## CycY (Cyclin Y, isoform A) in Drosophila melanogaster

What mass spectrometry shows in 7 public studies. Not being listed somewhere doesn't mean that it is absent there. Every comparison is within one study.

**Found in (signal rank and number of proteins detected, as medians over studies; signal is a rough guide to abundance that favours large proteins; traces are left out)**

- prepupa; no. 810 of 6900 (1 study)
- head; no. 2000 of 5300 (3 studies, 1800 to 2200)

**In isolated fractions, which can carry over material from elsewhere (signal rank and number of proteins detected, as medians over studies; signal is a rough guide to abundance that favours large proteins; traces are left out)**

- L2-4 cells, chromatin; no. 290 of 3400 (1 study)

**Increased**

- POLγ exonuclease-deficient mtDNA mutator vs tamas wild-type control, in fat body of third instar Drosophila melanogaster larvae: 1.9x (n=4)
- Fl(2)d knockdown vs lacZ control knockdown, in Drosophila S2R+ cells: 1.6x (n=4)